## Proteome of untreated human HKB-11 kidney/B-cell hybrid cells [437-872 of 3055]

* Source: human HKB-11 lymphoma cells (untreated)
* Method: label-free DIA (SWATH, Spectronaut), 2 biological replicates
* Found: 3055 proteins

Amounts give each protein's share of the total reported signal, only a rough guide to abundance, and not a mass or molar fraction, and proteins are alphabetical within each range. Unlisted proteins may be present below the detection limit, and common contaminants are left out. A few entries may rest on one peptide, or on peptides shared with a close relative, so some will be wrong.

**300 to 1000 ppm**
* ACOT7 [O00154]
* AIFM1 [O95831]
* ALDH18A1 [P54886]
* APEX1 [P27695]
* APRT [P07741]
* ARPC2 [O15144]
* ATP1A1 [P05023]
* ATP5PD [O75947]
* ATP5PO [P48047]
* BDH2 [Q9BUT1]
* BOLA2 [Q9H3K6]
* BSG [P35613]
* BTF3 [P20290]
* BUB3 [O43684]
* C1QBP [Q07021]
* CANX [P27824]
* CAPZA1 [P52907]
* CAPZB [P47756]
* CBX1 [P83916]
* CBX3 [Q13185]
* CCDC124 [Q96CT7]
* CDK1 [P06493]
* CDV3 [Q9UKY7]
* CHORDC1 [Q9UHD1]
* CLTA [P09496]
* COPA [P53621]
* COPE [O14579]
* COPG1 [Q9Y678]
* COX4I1 [P13073]
* CPSF3 [Q9UKF6]
* CREBZF [Q9NS37]
* CUL4B [Q13620]
* CYB5R3 [P00387]
* DARS1 [P14868]
* DDOST [P39656]
* DDX1 [Q92499]
* DHX15 [O43143]
* DPYSL5 [Q9BPU6]
* EIF2S1 [P05198]
* EIF2S3 [P41091]
* EIF3A [Q14152]
* EIF3CL/EIF3C [B5ME19]
* EIF4G1 [Q04637]
* EIF4G3 [O43432]
* EIF6 [P56537]
* ERP29 [P30040]
* FAF1 [Q9UNN5]
* FAF2 [Q96CS3]
* FEN1 [P39748]
* FHL1 [Q13642]
* FKBP1A [P62942]
* FLNC [Q14315]
* FSCN1 [Q16658]
* FXR2 [P51116]
* G3BP1 [Q13283]
* GABARAPL2 [P60520]
* GLUD1 [P00367]
* HDAC2 [Q92769]
* HMGN2 [P05204]
* HNRNPA1 [P09651]
* HNRNPUL2 [Q1KMD3]
* HSD17B10 [Q99714]
* HSD17B4 [P51659]
* HSPA4 [P34932]
* HSPA6 [P17066]
* HSPH1 [Q92598]
* IMPDH1 [P20839]
* LRRC59 [Q96AG4]
* LSM3 [P62310]
* LSM7 [Q9UK45]
* MAD2L1 [Q13257]
* MAGOHB [Q96A72]
* MARCKS [P29966]
* MARCKSL1 [P49006]
* MAT2A [P31153]
* MCTS1 [Q9ULC4]
* MSN [P26038]
* NACA [E9PAV3]
* NOP56 [O00567]
* PAFAH1B3 [Q15102]
* PAK2 [Q13177]
* PDCD5 [O14737]
* PDCD6IP [Q8WUM4]
* PDHA1 [P08559]
* PDIA4 [P13667]
* PFDN2 [Q9UHV9]
* PFKL [P17858]
* PHB2 [Q99623]
* PIGR [P01833]
* PIN1 [Q13526]
* PPA2 [Q9H2U2]
* PPP1CA [P62136]
* PPP2CB [P62714]
* PRDX5 [P30044]
* PSAP [P07602]
* PSIP1 [O75475]
* PSMA2 [P25787]
* PSMA6 [P60900]
* PSMB2 [P49721]
* PSMC3 [P17980]
* PSMD11 [O00231]
* PSMD3 [O43242]
* PSMD8 [P48556]
* PSME3 [P61289]
* PYGB [P11216]
* RAD23A [P54725]
* RAP1B [P61224]
* RBBP4 [Q09028]
* RBM25 [P49756]
* RBM8A [Q9Y5S9]
* RCC2 [Q9P258]
* RPA1 [P27694]
* RPL18A [Q02543]
* RPL28 [P46779]
* RPL36 [Q9Y3U8]
* RPN2 [P04844]
* RPS17 [P08708]
* RPS29 [P62273]
* RRP1B [Q14684]
* RSL1D1 [O76021]
* RTCB [Q9Y3I0]
* S100A13 [Q99584]
* SAFB2 [Q14151]
* SCP2 [P22307]
* SEPTIN2 [Q15019]
* SEPTIN7 [Q16181]
* SF3A1 [Q15459]
* SF3B1 [O75533]
* SKP1 [P63208]
* SNRPD1 [P62314]
* SRSF6 [Q13247]
* SSBP1 [Q04837]
* SUMO1 [P63165]
* TBCB [Q99426]
* TCEA1 [P23193]
* TFAM [Q00059]
* TFG [Q92734]
* TLN1 [Q9Y490]
* TMA7 [Q9Y2S6]
* TOP2A [P11388]
* TXNDC17 [Q9BRA2]
* U2AF1 [Q01081]
* UBE2D2 [P62837]
* UBE2L3 [P68036]
* UQCRC1 [P31930]
* VTA1 [Q9NP79]
* XPO1 [O14980]
* YWHAG [P61981]

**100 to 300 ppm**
* AARS1 [P49588]
* ABCE1 [P61221]
* ABCF1 [Q8NE71]
* ACO2 [Q99798]
* ACTL6A [O96019]
* ACTR2 [P61160]
* ACTR3 [P61158]
* AGO2 [Q9UKV8]
* AKR7A2 [O43488]
* ALDH9A1 [P49189]
* ALDOC [P09972]
* AP2B1 [P63010]
* AP2M1 [Q96CW1]
* AP2S1 [P53680]
* ARCN1 [P48444]
* ARF3/ARF1 [P61204]
* ARF4 [P18085]
* ARL1 [P40616]
* ARPC1A [Q92747]
* ATP2A2 [P16615]
* ATP5ME [P56385]
* ATP5MF [P56134]
* ATP5MJ [P56378]
* ATP5PB [P24539]
* ATP6V1A [P38606]
* ATXN10 [Q9UBB4]
* BTF3L4 [Q96K17]
* BZW1 [Q7L1Q6]
* BZW2 [Q9Y6E2]
* CAPRIN1 [Q14444]
* CBR1 [P16152]
* CBX5 [P45973]
* CFDP1 [Q9UEE9]
* CFL2 [Q9Y281]
* CIRBP [Q14011]
* CLIC1 [O00299]
* CLIC4 [Q9Y696]
* CLPP [Q16740]
* CLUH [O75153]
* COPB1 [P53618]
* COPB2 [P35606]
* COPZ1 [P61923]
* CORO1C [Q9ULV4]
* COX17 [Q14061]
* COX7A2 [P14406]
* CPSF6 [Q16630]
* CSDE1 [O75534]
* CTPS1 [P17812]
* CTTN [Q14247]
* CYCS [P99999]
* DAD1 [P61803]
* DBI [P07108]
* DCTN2 [Q13561]
* DCTN3 [O75935]
* DDX46 [Q7L014]
* DEK [P35659]
* DHCR24 [Q15392]
* DNAJA2 [O60884]
* DNAJB1 [P25685]
* DNAJC7 [Q99615]
* DNAJC8 [O75937]
* DNM1L [O00429]
* DNM2 [P50570]
* DPYSL2 [Q16555]
* DSTN [P60981]
* DTYMK [P23919]
* DUT [P33316]
* DYNC1H1 [Q14204]
* DYNC1LI1 [Q9Y6G9]
* DYNLL2 [Q96FJ2]
* EBP [Q15125]
* ECH1 [Q13011]
* EFCAB5 [A4FU69]
* EIF1 [P41567]
* EIF2S2 [P20042]
* EIF3F [O00303]
* EIF3H [O15372]
* EIF3K [Q9UBQ5]
* EIF4B [P23588]
* EIF4E [P06730]
* ENSA [O43768]
* ESD [P10768]
* ETF1 [P62495]
* FARSB [Q9NSD9]
* FDPS [P14324]
* FH [P07954]
* FLNB [O75369]
* GARS1 [P41250]
* GDI1 [P31150]
* GGH [Q92820]
* GLOD4 [Q9HC38]
* GNL3 [Q9BVP2]
* GORASP2 [Q9H8Y8]
* GPR50 [Q13585]
* GPS1 [Q13098]
* GRSF1 [Q12849]
* GSR [P00390]
* HADHB [P55084]
* HARS1 [P12081]
* HCFC1 [P51610]
* HDGFL2 [Q7Z4V5]
* HK1 [P19367]
* HMGA1 [P17096]
* HMGN1 [P05114]
* HNRNPA0 [Q13151]
* HNRNPAB [Q99729]
* HNRNPUL1 [Q9BUJ2]
* HSD17B12 [Q53GQ0]
* IARS1 [P41252]
* IDH2 [P48735]
* IMMT [Q16891]
* IPO7 [O95373]
* ITPA [Q9BY32]
* JPT2 [Q9H910]
* KARS1 [Q15046]
* KIF5B [P33176]
* KLC2 [Q9H0B6]
* LAMP2 [P13473]
* LANCL1 [O43813]
* LAP3 [P28838]
* LARS1 [Q9P2J5]
* LIMA1 [Q9UHB6]
* LRRC47 [Q8N1G4]
* LSM2 [Q9Y333]
* LSM4 [Q9Y4Z0]
* LSM6 [P62312]
* LSM8 [O95777]
* LUC7L2 [Q9Y383]
* MAGED2 [Q9UNF1]
* MAPK1 [P28482]
* MAPK3 [P27361]
* MARS1 [P56192]
* MT-ATP6 [P00846]
* MT-CO2 [P00403]
* MTPN [P58546]
* MUC19 [Q7Z5P9]
* MYDGF [Q969H8]
* MYH10 [P35580]
* NAA15 [Q9BXJ9]
* NAA50 [Q9GZZ1]
* NACA2 [Q9H009]
* NAMPT [P43490]
* NAP1L4 [Q99733]
* NAXE [Q8NCW5]
* NDUFA4 [O00483]
* NEDD8 [Q15843]
* NUCKS1 [Q9H1E3]
* NUDT5 [Q9UKK9]
* PABPC4 [Q13310]
* PABPN1 [Q86U42]
* PAFAH1B1 [P43034]
* PCM1 [Q15154]
* PCNP [Q8WW12]
* PDAP1 [Q13442]
* PDIA6 [Q15084]
* PFDN1 [O60925]
* PFDN5 [Q99471]
* PFDN6 [O15212]
* PFKP [Q01813]
* PGLS [O95336]
* PGM1 [P36871]
* PHF5A [Q7RTV0]
* PLIN3 [O60664]
* PNN [Q9H307]
* PNP [P00491]
* PPAT [Q06203]
* PPID [Q08752]
* PPIL1 [Q9Y3C6]
* PPM1G [O15355]
* PPP2CA [P67775]
* PPP5C [P53041]
* PRKACA [P17612]
* PRMT5 [O14744]
* PRPF8 [Q6P2Q9]
* PRPS1 [P60891]
* PSMB4 [P28070]
* PSMB5 [P28074]
* PSMC4 [P43686]
* PSMC6 [P62333]
* PSMD1 [Q99460]
* PSMD12 [O00232]
* PSMD13 [Q9UNM6]
* PSMD2 [Q13200]
* PSMD4 [P55036]
* PSMD6 [Q15008]
* PSME1 [Q06323]
* QKI [Q96PU8]
* RAB10 [P61026]
* RAB14 [P61106]
* RAB1A [P62820]
* RAB2A [P61019]
* RAB6A [P20340]
* RAB8B [Q92930]
* RAB9A [P51151]
* RADX [Q6NSI4]
* RARS1 [P54136]
* RBM12 [Q9NTZ6]
* RBM14 [Q96PK6]
* RBM3 [P98179]
* RBM39 [Q14498]
* RBM4 [Q9BWF3]
* RCC1 [P18754]
* RECQL [P46063]
* REEP5 [Q00765]
* RNH1 [P13489]
* RNPS1 [Q15287]
* RPL32 [P62910]
* RPL36AL [Q969Q0]
* RPLP1 [P05386]
* RPS24 [P62847]
* RRM1 [P23921]
* RTN3 [O95197]
* RTN4 [Q9NQC3]
* RTRAF [Q9Y224]
* S100A11 [P31949]
* SAFB [Q15424]
* SAP18 [O00422]
* SARS1 [P49591]
* SBDS [Q9Y3A5]
* SEC22B [O75396]
* SEPTIN11 [Q9NVA2]
* SF3A3 [Q12874]
* SF3B2 [Q13435]
* SGTA [O43765]
* SH3BGRL [O75368]
* SH3GL1 [Q99961]
* SLC1A5 [Q15758]
* SLC25A11 [Q02978]
* SLC25A6 [P12236]
* SMARCC1 [Q92922]
* SMC1A [Q14683]
* SMC4 [Q9NTJ3]
* SNRPA [P09012]
* SNRPA1 [P09661]
* SNRPB2 [P08579]
* SNRPD3 [P62318]
* SNRPE [P62304]
* SNRPF [P62306]
* SNRPGP15/SNRPG [A8MWD9]
* SNX2 [O60749]
* SNX3 [O60493]
* SRRM2 [Q9UQ35]
* SRRT [Q9BXP5]
* SRXN1 [Q9BYN0]
* SSR1 [P43307]
* STK26 [Q9P289]
* SUGT1 [Q9Y2Z0]
* SYNGR2 [O43760]
* TARDBP [Q13148]
* TCERG1 [O14776]
* TCOF1 [Q13428]
* THRAP3 [Q9Y2W1]
* TIMM8B [Q9Y5J9]
* TMED10 [P49755]
* TMEM109 [Q9BVC6]
* TMX1 [Q9H3N1]
* TNPO1 [Q92973]
* TOMM5 [Q8N4H5]
* TPM3 [P06753]
* TPP2 [P29144]
* TPR [P12270]
* TPT1 [P13693]
* TRIR [Q9BQ61]
* TSPAN3 [O60637]
* TSR1 [Q2NL82]
* TXNDC5 [Q8NBS9]
* TXNL1 [O43396]
* UBA2 [Q9UBT2]
* UBA3 [Q8TBC4]
* UBE2K [P61086]
* UBL5 [Q9BZL1]
* UCHL3 [P15374]
* UPF1 [Q92900]
* UQCRFS1 [P47985]
* USP5 [P45974]
* USP9X [Q93008]
* VAT1 [Q99536]
* VBP1 [P61758]
* VCL [P18206]
* VDAC1 [P21796]
* VPS29 [Q9UBQ0]
* VPS35 [Q96QK1]
* WDR77 [Q9BQA1]
* YARS1 [P54577]
* YBX1 [P67809]
* YWHAQ [P27348]
* ZC3H15 [Q8WU90]
* ZNF207 [O43670]